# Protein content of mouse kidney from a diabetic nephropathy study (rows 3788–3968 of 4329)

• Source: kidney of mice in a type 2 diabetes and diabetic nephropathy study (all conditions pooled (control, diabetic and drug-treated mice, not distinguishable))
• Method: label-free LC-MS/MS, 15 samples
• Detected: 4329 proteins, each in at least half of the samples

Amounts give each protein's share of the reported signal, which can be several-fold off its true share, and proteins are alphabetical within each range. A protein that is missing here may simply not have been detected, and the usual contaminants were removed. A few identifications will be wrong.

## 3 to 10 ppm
• Aamp (Angio-associated migratory cell protein)
• Aars2 (Alanine--tRNA ligase, mitochondrial)
• Abca9 (ATP-binding cassette sub-family A member 9)
• Abcb10 (ATP-binding cassette sub-family B member 10, mitochondrial)
• Abcf3 (ATP-binding cassette sub-family F member 3)
• Abhd5 (1-acylglycerol-3-phosphate O-acyltransferase ABHD5)
• Adamtsl4 (ADAMTS-like protein 4)
• Akap8 (A-kinase anchor protein 8)
• Ampd2 (AMP deaminase 2)
• Ankrd28 (Serine/threonine-protein phosphatase 6 regulatory ankyrin repeat subunit A)
• Ap1s1 (AP-1 complex subunit sigma-1A)
• Apob (Apolipoprotein B-100)
• Aqp4 (Aquaporin-4)
• Arfgap3 (ADP-ribosylation factor GTPase-activating protein 3)
• Arhgap24 (Rho GTPase-activating protein 24)
• Asns (Asparagine synthetase [glutamine-hydrolyzing])
• Atp11c (Phospholipid-transporting ATPase 11C)
• Bcl2l1 (Bcl-2-like protein 1)
• Casp7 (Caspase-7)
• Ccdc91 (Coiled-coil domain-containing protein 91)
• Ccny (Cyclin-Y)
• Cd300lg (CMRF35-like molecule 9)
• Cdk6 (Cyclin-dependent kinase 6)
• Cdo1 (Cysteine dioxygenase type 1)
• Cep170b/Cep170 (Centrosomal protein of 170 kDa protein B)
• Clcn5 (H(+)/Cl(-) exchange transporter 5)
• Clip1 (CAP-Gly domain-containing linker protein 1)
• Cmtr1 (Cap-specific mRNA (nucleoside-2'-O-)-methyltransferase 1)
• Cog4 (Conserved oligomeric Golgi complex subunit 4)
• Commd2 (COMM domain-containing protein 2)
• Coq10b (Coenzyme Q-binding protein COQ10 homolog B, mitochondrial)
• Cpsf1 (Cleavage and polyadenylation specificity factor subunit 1)
• Cpsf7 (Cleavage and polyadenylation specificity factor subunit 7)
• Ctnnbl1 (Beta-catenin-like protein 1)
• Cuta (Protein CutA)
• Cyria (CYFIP-related Rac1 interactor A)
• Dapk3 (Death-associated protein kinase 3)
• Dhx30 (ATP-dependent RNA helicase DHX30)
• Dnajc2 (DnaJ homolog subfamily C member 2)
• Dock5 (Dedicator of cytokinesis protein 5)
• Dtd2 (D-aminoacyl-tRNA deacylase 2)
• Efl1 (Elongation factor-like GTPase 1)
• Elp2 (Elongator complex protein 2)
• Eny2 (Transcription and mRNA export factor ENY2)
• Epn1 (Epsin-1)
• Eri3 (ERI1 exoribonuclease 3)
• Erlec1 (Endoplasmic reticulum lectin 1)
• Exoc6b (Exocyst complex component 6B)
• Exosc4 (Exosome complex component RRP41)
• Exosc8 (Exosome complex component RRP43)
• Exosc9 (Exosome complex component RRP45)
• F8a1 (40-kDa huntingtin-associated protein)
• Fam234a (Protein FAM234A)
• Far1 (Fatty acyl-CoA reductase 1)
• Fhod1 (FH1/FH2 domain-containing protein 1)
• Gabpa (GA-binding protein alpha chain)
• Gatb (Glutamyl-tRNA(Gln) amidotransferase subunit B, mitochondrial)
• Gbp5 (Guanylate-binding protein 5)
• Gbp7 (Guanylate-binding protein 7)
• Gcc2 (GRIP and coiled-coil domain-containing protein 2)
• Gipc1 (PDZ domain-containing protein GIPC1)
• Glb1l (Beta-galactosidase-1-like protein)
• Gnao1 (Guanine nucleotide-binding protein G(o) subunit alpha)
• Golt1b (Vesicle transport protein GOT1B)
• Gosr1 (Golgi SNAP receptor complex member 1)
• Grk2/Grk3 (Beta-adrenergic receptor kinase 1)
• Gsk3a (Glycogen synthase kinase-3 alpha)
• Hbbt1 (Beta-globin)
• Hdgfl2 (Hepatoma-derived growth factor-related protein 2)
• Hectd3 (E3 ubiquitin-protein ligase HECTD3)
• Hspa12b (Heat shock 70 kDa protein 12B)
• Hspa14 (Heat shock 70 kDa protein 14)
• Ifih1 (Interferon-induced helicase C domain-containing protein 1)
• Igf1r (Insulin-like growth factor 1 receptor)
• IGHVDJ (Ig heavy chain V region 102)
• Igkv6-29 (Ig kappa chain V-V region MOPC 21)
• Igkv8-24 (Immunoglobulin kappa chain variable 8-24)
• Ints3 (Integrator complex subunit 3)
• Irf3 (Interferon regulatory factor 3)
• Itga7 (Integrin alpha-7)
• Itpr2 (Inositol 1,4,5-trisphosphate-gated calcium channel ITPR2)
• Itsn1 (Intersectin-1)
• Kank4 (KN motif and ankyrin repeat domain-containing protein 4)
• Kcmf1 (E3 ubiquitin-protein ligase KCMF1)
• Kirrel1 (Kin of IRRE-like protein 1)
• Lamb3 (Laminin subunit beta-3)
• Lemd2 (LEM domain-containing protein 2)
• Mbl1 (Mannose-binding protein A)
• Mfap1b/Mfap1a (Microfibrillar-associated protein 1B)
• Mospd2 (Motile sperm domain-containing protein 2)
• Mov10 (Putative helicase MOV-10)
• Mrpl11 (Large ribosomal subunit protein uL11m)
• Mrpl16 (Large ribosomal subunit protein uL16m)
• Mrpl17 (Large ribosomal subunit protein bL17m)
• Mrpl20 (Large ribosomal subunit protein bL20m)
• Mrpl41 (Large ribosomal subunit protein mL41)
• Mrpl51 (Large ribosomal subunit protein mL51)
• Mrps12 (Small ribosomal subunit protein uS12m)
• Mrps31 (Small ribosomal subunit protein mS31)
• Mttp (Microsomal triglyceride transfer protein large subunit)
• Mup17 (Major urinary protein 17)
• Nars2 (Asparaginyl-tRNA synthetase)
• Nat8f5 (Probable N-acetyltransferase family 8 member 5)
• Ncald (Neurocalcin-delta)
• Nck1 (SH2/SH3 adapter protein Nck1)
• Nedd4l (E3 ubiquitin-protein ligase NEDD4-like)
• Negr1 (Neuronal growth regulator 1)
• Nfia (Nuclear factor 1)
• Ngp (Neutrophilic granule protein)
• Nphs1 (Nephrin)
• Nr3c1 (Glucocorticoid receptor)
• Nudcd1 (NudC domain-containing protein 1)
• Nudt9 (ADP-ribose pyrophosphatase, mitochondrial)
• Numb (Protein numb homolog)
• Nup37 (Nucleoporin Nup37)
• Oard1 (ADP-ribose glycohydrolase OARD1)
• Oasl1 (2'-5'-oligoadenylate synthase-like protein 1)
• P4ha2 (Prolyl 4-hydroxylase subunit alpha-2)
• Pacs1 (Phosphofurin acidic cluster sorting protein 1)
• Palm3 (Paralemmin-3)
• Parp12 (Protein mono-ADP-ribosyltransferase PARP12)
• Pars2 (Probable proline--tRNA ligase, mitochondrial)
• Pde8a (High affinity cAMP-specific and IBMX-insensitive 3',5'-cyclic phosphodiesterase 8A)
• Pdk4 ([Pyruvate dehydrogenase (acetyl-transferring)] kinase isozyme 4, mitochondrial)
• Pex3 (Peroxisomal biogenesis factor 3)
• Pgap1 (GPI inositol-deacylase)
• Plcb3 (1-phosphatidylinositol 4,5-bisphosphate phosphodiesterase beta-3)
• Plcl1 (Inactive phospholipase C-like protein 1)
• Plpp1 (Phospholipid phosphatase 1)
• Plscr3 (Phospholipid scramblase 3)
• Pnpla8 (Calcium-independent phospholipase A2-gamma)
• Pofut1 (GDP-fucose protein O-fucosyltransferase 1)
• Polr2c (DNA-directed RNA polymerase II subunit RPB3)
• Postn (Periostin)
• Ppfibp1 (Liprin-beta-1)
• Ppp2cb (Serine/threonine-protein phosphatase 2A catalytic subunit beta isoform)
• Prpf38b (Pre-mRNA-splicing factor 38B)
• Ptprd (Receptor-type tyrosine-protein phosphatase delta)
• Qrsl1 (Glutamyl-tRNA(Gln) amidotransferase subunit A, mitochondrial)
• Rab8b (Ras-related protein Rab-8B)
• Rexo2 (Oligoribonuclease, mitochondrial)
• Rmnd1 (Required for meiotic nuclear division protein 1 homolog)
• Rogdi (Protein rogdi homolog)
• S100a8 (Protein S100-A8)
• Sema4b (Semaphorin-4B)
• Sh3gl2 (Endophilin-A1)
• Shtn1 (Shootin-1)
• Sil1 (Nucleotide exchange factor SIL1)
• Sin3a (Paired amphipathic helix protein Sin3a)
• Slc19a1 (Reduced folate transporter)
• Slc25a25 (Mitochondrial adenyl nucleotide antiporter SLC25A25)
• Slc29a1 (Equilibrative nucleoside transporter 1)
• Slc7a7 (Y+L amino acid transporter 1)
• Smad3/Smad2 (Mothers against decapentaplegic homolog 3)
• Stau1 (Double-stranded RNA-binding protein Staufen homolog 1)
• Supt4h1b/Supt4h1a (Transcription elongation factor SPT4-B)
• Synpo (Synaptopodin)
• Sypl2 (Synaptophysin-like protein 2)
• Tbc1d1 (TBC1 domain family member 1)
• Tbl1x/Tbl1xr1 (F-box-like/WD repeat-containing protein TBL1X)
• Tcof1 (Treacle protein)
• Tesc (Calcineurin B homologous protein 3)
• Them7 (Novel Thioesterase superfamily domain and Saposin A-type domain containing protein (0610012H03Rik))
• Thoc6 (THO complex subunit 6 homolog)
• Thsd7a (Thrombospondin type-1 domain-containing protein 7A)
• Timm23 (Mitochondrial import inner membrane translocase subunit Tim23)
• Tmem106b (Transmembrane protein 106B)
• Tmem143 (Transmembrane protein 143)
• Tmem175 (Endosomal/lysosomal proton channel TMEM175)
• Tmx4 (Thioredoxin-related transmembrane protein 4)
• Trex1 (Three-prime repair exonuclease 1)
• Ttc7a (Tetratricopeptide repeat protein 7A)
• Tubb6 (Tubulin beta-6 chain)
• Unc93b1 (Protein unc-93 homolog B1)
• Vcpip1 (Deubiquitinating protein VCPIP1)
• Vps50 (Syndetin)
• Vwf (von Willebrand factor)
• Wdr26 (WD repeat-containing protein 26)
• Wdr37 (WD repeat-containing protein 37)
• Wdr48 (WD repeat-containing protein 48)
• Zzef1 (Zinc finger ZZ-type and EF-hand domain-containing protein 1)